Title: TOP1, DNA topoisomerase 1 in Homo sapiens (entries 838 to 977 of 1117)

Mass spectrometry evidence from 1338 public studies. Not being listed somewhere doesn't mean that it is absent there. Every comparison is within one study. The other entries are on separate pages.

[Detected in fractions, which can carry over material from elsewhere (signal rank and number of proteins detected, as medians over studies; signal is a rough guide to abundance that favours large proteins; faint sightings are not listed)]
- cancer-associated fibroblasts, culture medium  #480 of 4100 (1 study)
- PLB-985 cells, extracellular vesicles (Homo sapiens with Aspergillus fumigatus)  #290 of 1500 (1 study)
- naive pluripotent stem cells, chromatin  #560 of 5600 (1 study)
- MM.1S cells, cell surface  #410 of 2900 (1 study)
- HEK293T cells, lysosomes  #400 of 2700 (1 study)
- SK-BR-3 cells, membranes  #380 of 2500 (1 study)
- keratinocytes, integrin adhesion complexes  #300 of 1500 (1 study)
- L363 cells, cell surface  #440 of 3000 (1 study)
- AMO-1 cells, cell surface  #420 of 2600 (3 studies, 140 to 570)
- A3.01 cells, extracellular vesicles  #230 of 770 (1 study)
- AGS cells, extracellular vesicles  #310 of 1400 (1 study)
- MCF-7 cells, extracellular vesicles  #390 of 2000 (4 studies, 100 to 590)
- trophectoderm stem cells, nanovesicles  #390 of 2100 (1 study)
- HBEC34-KT cells, culture medium  #640 of 5000 (1 study)
- MCF-12F cells, mitochondria  #420 of 2100 (1 study)
- EBV B lymphoblastoid cells, cell surface  #480 of 2700 (1 study)
- 16HBE14o- cells, microvesicles  #560 of 3800 (1 study)
- brain microvascular endothelial cells, extracellular vesicles (Homo sapiens with Escherichia coli)  #320 of 1200 (1 study)
- REH cells, cell surface  #450 of 2300 (1 study)
- kidney tubulointerstitium, extracellular matrix-enriched fraction  #380 of 1500 (1 study)
- MEG-01 cells, secretome  #470 of 2300 (1 study)
- RS4;11 cells, cell surface  #500 of 2600 (1 study)
- HEK293 cells, mitochondria  #810 of 6900 (3 studies, 410 to 1700)
- SH-SY5Y cells, extracellular neuromelanin-like granules  #420 of 1900 (1 study)
- SEM cells, cell surface  #480 of 2400 (1 study)
- HEK293T cells, FUS droplets  #490 of 2400 (1 study)
- AC16 cells, extracellular vesicles  #450 of 2000 (1 study)
- MDA-MB-231 cells, extracellular vesicles  #470 of 1900 (1 study)
- Huh7 cells, cytoplasm  #820 of 5700 (1 study)
- fetal cortex cerebroids, cellular CHAPS-soluble fraction  #570 of 2700 (1 study)
- SK-N-AS cells, plasma membrane  #720 of 4400 (1 study)
- PC-3 cells, membranes  #770 of 4600 (1 study)
- TOM-1 cells, cell surface  #560 of 2300 (1 study)
- RKO cells, culture medium  #600 of 2200 (1 study)
- KOPN-8 cells, cell surface  #640 of 2100 (1 study)
- glioblastoma cells, culture medium  #680 of 2300 (1 study)
- MIA PaCa-2 cells, culture medium  #740 of 2600 (1 study)
- HEK293 cells, soluble fraction  #960 of 4300 (1 study)
- HCT116 cells, culture medium  #730 of 2500 (1 study)
- Caco-2 cells, membranes  #790 of 2600 (1 study)
- engineered vascular tissue, soluble extract  #1400 of 8100 (1 study)
- cerebral cortex, microvessels  #1300 of 6100 (1 study)
- NGP cells, plasma membrane  #1300 of 5500 (1 study)
- HEK293F cells, cytoplasm  #1300 of 5700 (1 study)
- fibroblasts, organelles  #1500 of 6700 (1 study)
- bronchial epithelial cells, mucus  #1100 of 4000 (1 study)
- IMR-5 cells, plasma membrane  #1200 of 4500 (1 study)
- NB-EBC1 cells, plasma membrane  #1400 of 5000 (1 study)
- foreskin fibroblasts, cytoplasm  #1500 of 5900 (1 study)
- fibroblasts, organelles (Homo sapiens with Murine respirovirus)  #1800 of 6700 (1 study)

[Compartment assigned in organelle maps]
- chromatin  U2OS cells, THP-1 cells, CFBE41o- cells, A549 cells

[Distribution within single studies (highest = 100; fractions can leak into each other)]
- Kupffer cells 100, liver sinusoidal endothelial cells 52, hepatocytes 28, hepatic stellate cells 22
- embryoid bodies 100, induced pluripotent stem cells 83, foreskin fibroblasts 49
- BV-173 cells cell surface 100, SUP-B15 cells cell surface 69, REH cells cell surface 27, RS4;11 cells cell surface 26, down to BEL-1 cells cell surface 9
- HEL92.1.7 cells 100, THP-1 cells 76, ME-1 cells 74, SET-2 cells 68, down to MM1 cells 21
- SU.86.86 cells 100, KYSE-270 cells 80, TT cells 36, COR-L24 cells 26
- 2102Ep cells 100, embryonic stem cells 64, foreskin fibroblasts 36
- lateral ganglionic eminence 100, medial ganglionic eminence 78, striatum 70, cerebral cortex 60, down to cerebellar cortex 39
- induced pluripotent stem cells 100, iPSC-derived endothelial cells 25, HUVEC 14
- fractions of trophectoderm stem cells: nanovesicles 100, whole 67
- stromal vascular fraction 100, white adipose tissue 40
- HCT116 cells 100, U2OS cells 47, HEK293T cells 46, RPE1 cells 34
- HuH-1 cells 100, HepG2 cells 95, Huh7 cells 94, Hep3B cells 91, down to SNU-387 cells 47
- K562 cells 100, NCI-H2030 cells 99, MCF7 cells 88, BLM cells 85, down to LPS141 cells 48
- Panc 10.05 cells 100, MIA PaCa-2 cells 93, SW1990 cells 87, AsPC-1 cells 85, down to HPAC cells 38
- HuH-1 cells 100, HepG2 cells 94, Huh7 cells 94, Hep3B cells 91, down to SNU-387 cells 47
- astrocytes 100, GIN8 cells 71, GIN28 cells 60, GIN31 cells 45
- ES-2 cells 100, IGROV1 cells 75, OVSAHO cells 65, NIH:OVCAR-3 cells 64, down to CaOV3 cells 35
- fractions of neural stem cells: nucleus 100, whole 10, cytosol 9
- fractions of DiFi cells: non-vesicular fraction 100, heavy extracellular vesicles 32
- MCF10A cells 100, MDA-MB-231 cells 61, BT-549 cells 44
- fractions of MDA-MB-231 cells: small extracellular vesicles 100, large extracellular vesicles 10, blebbisomes 6, motile vesicles 3

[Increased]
- ITM2B knockdown vs control [migrasomes purified from human 786-O renal carcinoma cells]: 1.6-fold (n=3)
- HIV-1 and SARS-CoV-2 co-infection vs mock [primary human brain astrocytes cultured from healthy cortical tissue]: 1.5-fold (n=3)
- EBV infection (4 days) vs uninfected [primary B cells isolated from human peripheral blood and cultured]: 1.4-fold (n=3)
- EBV infection (7 days) vs uninfected [primary B cells isolated from human peripheral blood and cultured]: 1.4-fold (n=3)
- EBV infection (14 days) vs uninfected [primary B cells isolated from human peripheral blood and cultured]: 1.3-fold (n=3)
- EBV infection (28 days) vs uninfected [primary B cells isolated from human peripheral blood and cultured]: 1.4-fold (n=3)
- adipogenic differentiation (14 days) vs undifferentiated [human bone marrow-derived mesenchymal stromal cells expanded in culture]: 2-fold (n=5)
- triple-negative breast tumor vs matched adjacent non-tumor tissue [surgically resected breast tissue from patients with triple-negative breast cancer]: 2.2-fold (n=9)
- TNFa-mix vs untreated [human Caco-2 cells]: 2.1-fold (n=6)
- colon tumour vs non-tumour mucosa [extracellular vesicles isolated from the interstitium of human colon tissue]: 3.7-fold (n=10)
- primary colorectal cancer tumour vs normal colon tissue [formalin-fixed paraffin-embedded tissue from colorectal cancer patients]: 2.3-fold (n=16)
- colorectal cancer tumor vs adjacent normal tissue [colon tissue from colorectal cancer patients]: 1.7-fold (n=45)
- colorectal cancer vs adenoma [colorectal carcinoma tissue vs colorectal adenoma tissue]: 1.5-fold (n=30)
- colorectal adenocarcinoma vs matched benign colonic mucosa [colorectal adenocarcinoma tissue of colorectal cancer patients vs colonic mucosa of colorectal cancer patients]: 1.8-fold (n=15)
- toxic epidermal necrolysis vs healthy skin [pan-cytokeratin-positive keratinocytes laser-microdissected from FFPE skin biopsies of people]: 2.6-fold (n=5)
- orthochromatic stage vs polychromatophilic stage [FACS-sorted erythroid cells from in vitro differentiation of human CD34+ hematopoietic stem and progenitor cells]: 1.9-fold (n=4)
- invasive carcinoma vs FOXJ1-negative epithelium [laser-microdissected epithelial cells from human fallopian tube lesions and high-grade serous carcinoma]: 1.8-fold (n=6)
- YRDC knockdown vs control knockdown, both in high threonine medium [human GSC456 glioblastoma stem cells]: 1.5-fold (n=4)
- CSC-enriched spheroids in serum-free 3D culture vs adherent parental cells in serum-containing medium [human HCT116 colorectal cancer cells]: 1.7-fold (n=3)
- TSPAN3 overexpression vs CD63 overexpression [extracellular vesicles from human HEK-293T cells]: 4-fold (n=3)
- day 11 vs day 7 of culture [human hematopoietic stem cells cultured ex vivo]: 6.2-fold (n=4)
- HCMV infection (72 h) vs mock, in wild-type cells [human HFF-1 foreskin fibroblasts]: 1.6-fold (n=4)
- HCMV infection (72 h) vs mock, in ZAP knockout cells [human HFF-1 foreskin fibroblasts]: 1.8-fold (n=4)
- poliovirus (3 h) vs mock [polysomes isolated from human Huh7 cells]: 1.7-fold (n=3)
- poliovirus (4 h) vs mock [polysomes isolated from human Huh7 cells]: 2.1-fold (n=3)
- 5 uM alpha-amanitin (24 h) vs DMSO control [secretome (conditioned medium) of human Huh-7 cells]: 1.5-fold (n=2)
- day 7 vs day 0 of differentiation [human imBMEP-A immortalized bone marrow erythroid progenitor cells]: 3.3-fold (n=8)
- Ngn2-induced neurons (18 days) vs hiPSCs [human hiPSC-derived Ngn2-induced neurons vs human hiPSCs]: 1.9-fold (n=2)
- ATG12 knockout vs wild type [day-12 induced neurons derived from human H9 embryonic stem cells]: 1.5-fold (n=3)
- iPSC 201B7 vs parental dermal fibroblasts [human induced pluripotent stem cells 201B7 vs human dermal fibroblasts HDF1388 in culture]: 3.8-fold (n=3)
- lesional psoriasis skin vs healthy control skin [laser-microdissected inner epidermis (excluding stratum corneum) of human skin biopsies]: 1.7-fold (n=8)
- day 3 of neuronal differentiation vs undifferentiated iPSCs [human KOLF2.1J iPSCs differentiated into neurons in culture]: 1.5-fold (n=5)
- day 7 of differentiation vs day 0 iPSCs [human Ff-I01 iPSCs differentiated into hepatocyte-like cells in 2D culture]: 2-fold (n=3)
- day 9 of differentiation vs day 0 iPSCs [human Ff-I01 iPSCs differentiated into hepatocyte-like cells in 2D culture]: 2.5-fold (n=3)
- day 11 of differentiation vs day 0 iPSCs [human Ff-I01 iPSCs differentiated into hepatocyte-like cells in 2D culture]: 2.5-fold (n=3)
- day 13 of differentiation vs day 0 iPSCs [human Ff-I01 iPSCs differentiated into hepatocyte-like cells in 2D culture]: 1.3-fold (n=3)
- chronic BRAF-inhibitor resistant vs parental, both DMSO-treated [human K029A melanoma cells]: 1.5-fold (n=3)
- PMA vs untreated, in SNORD91A-inactivated cells [human K562 cells with SNORD91A gene inactivated]: 1.6-fold (n=4)
- PUM2 siRNA vs non-targeting siRNA [human KGN granulosa tumor cells]: 1.6-fold (n=3)
- hepatocellular carcinoma tumor vs adjacent non-tumor tissue [liver tissue from patients with hepatocellular carcinoma]: 5.4-fold (n=124)
- lung adenocarcinoma vs matched adjacent normal lung [surgically resected lung tissue from lung adenocarcinoma patients]: 2.2-fold (n=22)
- stimulation (anti-CD3/CD28, IL-12, IL-18, 18 h) vs IL-2 only [IL-2 expanded human MAIT cells isolated from blood and cultured]: 1.5-fold (n=4)
- co-culture with neural progenitor cells vs spheroids alone [human MCF-7 breast cancer cells FACS-sorted from 3D spheroids]: 1.7-fold (n=4)
- CPYPP (10 µM, 24 h) vs untreated [human MDA-MB-435 cells]: 1.5-fold (n=2)
- TA shRNA knockdown vs wild type (10 days) [human MKL-1 Merkel cell carcinoma cells]: 1.5-fold (n=3)
- YKL-06-102 (24 h) vs DMSO [human MM.1S multiple myeloma cells]: 1.4-fold (n=2)
- acinar cell carcinoma vs normal [formalin-fixed paraffin-embedded pancreas tissue from people]: 2.2-fold (n=9)
- pancreatoblastoma vs normal [formalin-fixed paraffin-embedded pancreas tissue from people]: 3.8-fold (n=9)
- pancreatic ductal adenocarcinoma vs normal [formalin-fixed paraffin-embedded pancreas tissue from people]: 2.7-fold (n=9)
- oxaliplatin vs untreated, both with scramble siRNA [human SW620 colorectal cancer cells]: 3.5-fold (n=3)
- oxaliplatin vs untreated, both with OGT knockdown [human SW620 colorectal cancer cells]: 2.1-fold (n=3)
- chronic vs acute stimulation at day 8 [in vitro stimulated primary human T cells]: 1.8-fold (n=3)
- semantic dementia vs non-demented controls [laser-microdissected grey matter of temporal cortex from human post-mortem brain]: 1.6-fold (n=22)
- M1 polarisation (IFN-γ and LPS) vs unpolarised M0 [serum-free conditioned medium from PMA-differentiated human THP-1 macrophages]: 1.9-fold (n=3)
- DON vs untreated [human U1 promonocytic cells latently infected with HIV-1]: 1.6-fold (n=3)
- DON plus prostratin vs untreated [human U1 promonocytic cells latently infected with HIV-1]: 1.4-fold (n=3)
- DON vs untreated [human U937 promonocytic cells]: 1.7-fold (n=3)
- DON plus prostratin vs untreated [human U937 promonocytic cells]: 1.8-fold (n=3)

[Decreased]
- 22Rv1 prostate cancer cells vs benign RWPE-1 cells, both in MEM [human 22Rv1 prostate cancer cells vs human RWPE-1 benign prostate epithelial cells]: 1.5-fold (n=3)
- bleomycin (60 ug/mL, 72 h) vs DMSO control [human A549 lung adenocarcinoma cells]: 1.5-fold (n=5)
- osteogenic induction for 14 days vs growth medium (day 0), mock control cells [human ASC/TERT1 adipose-derived mesenchymal stem cells carrying an empty vector]: 1.9-fold (n=3)
- osteogenic induction for 14 days vs growth medium (day 0), control shRNA cells [human ASC/TERT1 adipose-derived mesenchymal stem cells carrying a control shRNA vector]: 2-fold (n=3)
- BT-549 triple-negative breast cancer cells vs non-tumorigenic MCF-10A cells [human BT-549 breast cancer cells vs human MCF-10A breast epithelial cells]: 2.2-fold (n=9)
- day 70 vs day 0 of differentiation [human cerebral organoids derived from stem cells]: 1.3-fold (n=4)
- 1% O2 vs 20% O2 for 7 days [primary human coronary artery endothelial cells cultured for 7 days]: 1.7-fold (n=5)
- cortical organoids (IDMA medium) vs undifferentiated iPSCs [10-week cortical organoids differentiated from human induced pluripotent stem cells vs human induced pluripotent stem cells (UCLiOO017-A-1 line)]: 1.6-fold (n=3)
- cortical organoids (BrainPhys medium) vs undifferentiated iPSCs [10-week cortical organoids differentiated from human induced pluripotent stem cells vs human induced pluripotent stem cells (UCLiOO017-A-1 line)]: 2.2-fold (n=3)
- 120 days of differentiation vs undifferentiated stem cells [human neocortex-derived neuroepithelial stem cell cultures]: 1.5-fold (n=2)